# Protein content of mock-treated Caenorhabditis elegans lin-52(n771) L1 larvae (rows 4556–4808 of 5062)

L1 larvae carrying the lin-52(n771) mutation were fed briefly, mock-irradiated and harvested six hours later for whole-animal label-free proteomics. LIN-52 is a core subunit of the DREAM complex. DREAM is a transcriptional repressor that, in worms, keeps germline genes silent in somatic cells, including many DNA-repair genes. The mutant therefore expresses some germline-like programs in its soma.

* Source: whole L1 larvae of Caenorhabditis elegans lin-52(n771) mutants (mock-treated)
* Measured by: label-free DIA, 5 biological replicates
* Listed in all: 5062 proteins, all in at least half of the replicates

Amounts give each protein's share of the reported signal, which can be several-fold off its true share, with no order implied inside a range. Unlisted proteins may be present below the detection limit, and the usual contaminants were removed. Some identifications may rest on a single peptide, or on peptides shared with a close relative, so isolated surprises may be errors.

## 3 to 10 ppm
gene	protein
acs-3	Fatty Acid CoA Synthetase family
acy-3	Adenylyl CYclase
alfa-1	ALS/FTD Associated gene homolog
anmt-3	Amine N-MethylTransferase
aqp-1	AQuaPorin or aquaglyceroporin related
aqp-11	Aquaporin
B0393.9	Insulin/EGF-Receptor L Domain protein
C04C11.1	SCP domain-containing protein
C18A11.1	Activator of Hsp90 ATPase homolog 1-like protein
C18D4.6	Uncharacterized protein
C25E10.8	TIL domain-containing protein
C28G1.6	RING-type domain-containing protein
C29F9.6	histone acetyltransferase
C30F2.4	Neuropeptide-Like Protein
C33D9.6	Protein CASP
C35E7.6	CABIT domain-containing protein
C39B5.14	Fungal lipase-type domain-containing protein
C42D4.2	Carboxylesterase type B domain-containing protein
C44H9.5	Uncharacterized protein
C50B6.7	Alpha-amylase
C56G2.15	N-acetyltransferase domain-containing protein
catp-1	Cation transporting ATPase
CELE_D1007.5	TMEM (Human TransMEMbrane protein) homolog
CELE_D1086.8	T20D4.11-like domain-containing protein
CELE_E02H4.6	non-specific serine/threonine protein kinase
CELE_F14D7.2	AF4/FMR2 family member lilli
CELE_F25E5.5	F-box domain-containing protein
CELE_F30H5.3	BPTI/Kunitz inhibitor domain-containing protein
CELE_F38B7.2	CX domain-containing protein
CELE_F38E9.1	PLCXc domain-containing protein
CELE_F40G12.6	T20D4.11-like domain-containing protein
CELE_F40H3.1	BTB domain-containing protein
CELE_F41G3.10	ShKT domain-containing protein
CELE_F46H5.2	Protein kinase domain-containing protein
CELE_F47G3.3	KIF-binding protein
CELE_F49E7.2	Phosphatidylinositol-glycan biosynthesis class X protein
CELE_F54B11.9	CUB domain-containing protein
CELE_F59A6.5	Phorbol-ester/DAG-type domain-containing protein
CELE_H05C05.2	SPK domain-containing protein
CELE_K01F9.2	Uncharacterized protein
CELE_K05F6.10	MATH domain-containing protein
CELE_K07C5.9	Neuropeptide-Like Protein
CELE_K08E4.2	Glycolipid transfer protein domain-containing protein
CELE_K08E7.8	Leucine-rich repeat domain-containing protein
CELE_K11G12.6	Lipase maturation factor
CELE_M03F4.6	EB domain-containing protein
CELE_M04C3.2	SNF2 N-terminal domain-containing protein
CELE_M176.5	Venom protein
CELE_R01H10.4	Uncharacterized protein
CELE_R06A4.2	Double-strand telomeric DNA-binding proteins 1
CELE_R10E8.6	DUF38 domain-containing protein
CELE_R11D1.10	FYVE-type domain-containing protein
CELE_R11D1.12	Neuropeptide-Like Protein
CELE_R13D7.2	T20D4.11-like domain-containing protein
CELE_R151.1	Protein kinase domain-containing protein
CELE_T05H4.15	F-box associated domain-containing protein
CELE_T20D3.5	Solute carrier family 25 member 51
CELE_T20F10.5	Uncharacterized protein
CELE_T22D1.11	Carboxylesterase type B domain-containing protein
CELE_W05F2.4	E3 ubiquitin-protein ligase TRIP12
CELE_W07A12.8	DapB_N domain-containing protein
CELE_Y106G6G.6	Uncharacterized protein
CELE_Y111B2A.2	Mitochondrial cytochrome c oxidase subunit VIc/VIIs domain-containing protein
CELE_Y116A8C.13	DNA repair and recombination protein RAD54-like
CELE_Y23H5B.1	DUF725 domain-containing protein
CELE_Y43B11AR.3	TruB_N domain-containing protein
CELE_Y46D2A.2	CUB_2 domain-containing protein
CELE_Y55F3AM.11	Methyltransferase FkbM domain-containing protein
CELE_Y57G11C.22	PRKCA-binding protein
CELE_Y71F9AL.10	E3 ubiquitin-protein ligase ZNRF1
CELE_Y71F9B.13	NADH dehydrogenase [ubiquinone] 1 beta subcomplex subunit 7
CELE_ZK1240.2	RING-type domain-containing protein
CELE_ZK262.2	Fungal lipase-type domain-containing protein
CELE_ZK484.4	Treslin STD domain-containing protein
cey-2	C. Elegans Y-box
cgp-1	GTP-binding protein cgp-1
clp-2	CaLPain family
csk-1	Tyrosine-protein kinase csk-1
cyk-1	CYtoKinesis defect
dhhc-1	Palmitoyltransferase
ect-2	ECT2 (Mammalian Rho GEF) homolog
egrh-3	EGR (Early Growth factor Response factor) Homolog
eng-1	Endo-b-N-acetylGlucosaminidase
F26F2.7	Protein TAPT1 homolog
fbxa-63	F-box A protein
gap-3	GTPase Activating Protein family
gen-1	GEN1 Holliday junction resolvase homolog
gld-2	Poly(A) RNA polymerase gld-2
gon-4	GON-4-like protein
hot-3	Homolog of Odr-2 (Two)
inx-11	Innexin-11
mgl-1	Probable metabotropic glutamate receptor mgl-1
moc-5	Molybdenum cofactor biosynthesis protein moc-5
mrt-1	MoRTal germline
ncs-3	Neuronal Calcium Sensor family
nhr-61	Nuclear hormone receptor family member nhr-61
nhr-88	Nuclear Hormone Receptor family
nlp-16	Neuropeptide-Like Protein
nlp-41	Neuropeptide-Like Protein
pifk-1	PhosphoInositide Four Kinase (PI-4 Kinase)
pole-1	DNA polymerase
ptr-4	PaTched Related family
pvf-1	PDGF/VEGF growth factor related
rad-51	RAD51 short isoform
rde-2	SH2 domain-containing protein
rnp-8	RNP (RRM RNA binding domain) containing
scl-24	SCP-Like extracellular protein
scrm-4	Phospholipid scramblase
spin-2	SPINster (Drosophila lysosomal permease) homolog
taf-11.1	TAF (TBP-associated transcription factor) family
tag-349	RBR-type E3 ubiquitin transferase
tbb-6	Tubulin beta chain
tbc-13	TBC (Tre-2/Bub2/Cdc16) domain family
tbc-18	TBC (Tre-2/Bub2/Cdc16) domain family
tofu-5	Twenty One u-rna (21U-RNA) biogenesis Fouled Up
tsp-7	Tetraspanin
tsp-9	Tetraspanin
ttr-22	TransThyretin-Related family domain
unc-13	Phorbol ester/diacylglycerol-binding protein unc-13
vamp-7	VAMP (Vesicle Associated Membrane Protein) homolog
vps-50	Related to yeast Vacuolar Protein Sorting factor
xpc-1	XPC (Xeroderma Pigmentosum group C) DNA repair gene homolog
ztf-29	Zinc finger putative Transcription Factor family

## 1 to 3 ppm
gene	description
2RSSE.1	Rho-GAP domain-containing protein
aakg-4	AMP-Activated protein Kinase Gamma subunit
abf-5	ABF-5
aman-3	Alpha-mannosidase
apc-17	Anaphase Promoting Complex see also mat
B0238.12	TIL domain-containing protein
B0336.7	THAP-type domain-containing protein
B0491.1	GPI alpha-1,4-mannosyltransferase I, catalytic subunit
bgal-2	Beta GALactosidase homolog
blos-7	BLOC (Biogenesis of Lysosome-related Organelles Complex) and n
bra-1	BMP Receptor Associated protein family
bris-1	BRag/Iqsec/Schizo related Arf GEF family member
C01B10.4	Carboxylesterase type B domain-containing protein
C06C3.4	Secreted protein
C08B6.3	Glycosyltransferase family 92 protein
C16D9.1	Apple domain-containing protein
C17H12.10	Ion_trans_2 domain-containing protein
C24G6.2	receptor protein-tyrosine kinase
C27A12.6	RBR-type E3 ubiquitin transferase
C33D9.8	Shootin-1
C34B7.2	SAC domain-containing protein
C34H4.2	CUB_2 domain-containing protein
C39D10.2	Neuronal small secreted protein
C42C1.4	Vacuolar protein sorting-associated protein 8 central domain-containing protein
C44C1.6	Neuropeptide-Like Protein
C49A9.4	Cadherin domain-containing protein
C53A5.6	RING-type domain-containing protein
cat-2	Tyrosine 3-monooxygenase
catp-3	Cation transporting ATPase
cdc-6	Cell Division Cycle related
CELE_D1053.4	Activin types I and II receptor domain-containing protein
CELE_F15A8.6	Carboxylic ester hydrolase
CELE_F15B10.3	BTB domain-containing protein
CELE_F31C3.3	FMP27/BLTP2/Hobbit GFWDK motif-containing RBG unit domain-containing protein
CELE_F34D10.6	ANK_REP_REGION domain-containing protein
CELE_F39H12.1	Pericentrin
CELE_F40F12.9	CCHC-type domain-containing protein
CELE_F42G10.1	Peptidase_M13 domain-containing protein
CELE_F43H9.4	Glycine N-acyltransferase-like protein
CELE_F52B5.7	C2H2-type domain-containing protein
CELE_F52H2.5	Peptidase_M10 domain-containing protein
CELE_F53B2.8	Coiled-coil domain-containing protein 86
CELE_F55A4.7	Ovule protein
CELE_H41C03.1	CRAL-TRIO domain-containing protein
CELE_K05F1.10	TIL domain-containing protein
CELE_K11C4.2	Progestin and adipoQ receptor family member 3-like
CELE_K11D2.1	RCC1 domain-containing protein 1
CELE_K11E4.1	Fungal lipase-type domain-containing protein
CELE_R02F2.8	Amino acid transporter transmembrane domain-containing protein
CELE_R08F11.4	Methyltransferase domain-containing protein
CELE_R09H10.2	Methyltransferase FkbM domain-containing protein
CELE_T01H3.2	Peroxin/Ferlin domain-containing protein
CELE_T05E7.3	WASH complex subunit strumpellin
CELE_T05F1.9	F-box associated domain-containing protein
CELE_T25D3.4	Major facilitator superfamily (MFS) profile domain-containing protein
CELE_T25G12.6	VWFA domain-containing protein
CELE_W03G1.5	PB1 domain-containing protein
CELE_Y110A7A.7	Fungal lipase-type domain-containing protein
CELE_Y17G7B.8	F-box domain-containing protein
CELE_Y38C1AA.14	Cytochrome Oxidase Assembly subunits
CELE_Y48G10A.6	Secreted protein
CELE_Y56A3A.16	Rubicon Homology domain-containing protein
CELE_Y62E10A.2	Ribonuclease P protein subunit p20
CELE_Y7A5A.2	Uncharacterized protein
CELE_Y97E10AR.2	Gamma-glutamyltransferase
CELE_ZC239.15	BTB domain-containing protein
CELE_ZK154.4	Uncharacterized protein
CELE_ZK669.5	GTP-binding protein Rheb
cft-1	Cystic Fibrosis Transmembrane conductance regulator homolog
chaf-1	CHromatin Assembly Factor
clec-61	C-type LECtin
crm-1	CRiM (Cysteine Rich motor neuron protein) homolog
ctl-3	Catalase
cup-14	RUN domain-containing protein
cutl-11	CUTiclin-Like
del-3	DEgenerin Like
dhcr-7	DeHydroCholesterol Reductase
dnj-28	DNaJ domain (Prokaryotic heat shock protein)
dod-22	Downstream Of DAF-16 (Regulated by DAF-16)
duo-3	Deubiquitylating with USP/UBP and OTU domains
elp-1	Echinoderm microtubule-associated protein-like elp-1
eor-2	EOR-2
F28C1.3	Protein phosphatase 1 regulatory subunit 37 homolog
fbxa-19	F-box A protein
fbxa-190	F-box A protein
fbxa-59	F-box A protein
fbxc-2	F-box C protein
glb-9	Globin-like protein 9
gpap-1	Golgi-resident PAp (PAP) 3-Phosphatase homolog
him-18	High Incidence of Males (Increased X chromosome loss)
hot-2	Homolog of Odr-2 (Two)
hrg-2	Cadmium-inducible lysosomal protein CDR-5
ins-1	INSulin related
ins-10	INSulin related
irk-3	Inward Rectifying K (Potassium) channel family
kap-1	Kinesin associated protein kap-1
lev-9	Protein lev-9
lgc-30	Ligand-Gated ion Channel
lipl-6	Partial AB-hydrolase lipase domain-containing protein
lon-2	LONg
lron-15	ELRR (Extracellular Leucine-Rich Repeat) ONly
lsy-12	Histone acetyltransferase lsy-12
math-22	MATH (Meprin-associated Traf homology) domain containing
math-42	MATH (Meprin-associated Traf homology) domain containing
mig-1	Transmembrane receptor
mlt-4	Molting protein MLT-4
mog-4	Probable pre-mRNA-splicing factor ATP-dependent RNA helicase mog-4
mut-14	MUTator
nhr-235	Nuclear Hormone Receptor family
nhr-41	Nuclear hormone receptor family member nhr-41
nhr-80	Nuclear hormone receptor family member nhr-80
nlp-13	Neuropeptide-Like Protein
nlp-21	Neuropeptide-Like Protein
pqn-74	Prion-like-(Q/N-rich)-domain-bearing protein
rab-30	RAB family
rga-6	Rho GTPase Activating protein
rhgf-2	DH domain-containing protein
rnf-145	RING finger protein 145 homolog
sms-1	Phosphatidylcholine:ceramide cholinephosphotransferase 1
snpc-3.4	SNAPc (Small Nuclear RNA Activating Complex) homolog
sto-4	Stomatin-4
T16H12.3	Uncharacterized protein T16H12.3
tag-293	ShKT domain-containing protein
tat-2	Phospholipid-transporting ATPase
tlp-1	Zinc finger protein tlp-1
trpl-2	TRP-channel-Like
ugt-65	UDP-glucuronosyltransferase
unc-129	BMP-like protein unc-129
unc-49	Ionotropic GABA receptor subunit UNC-49A
vpat-1	Vesicular PolyAmine Transporter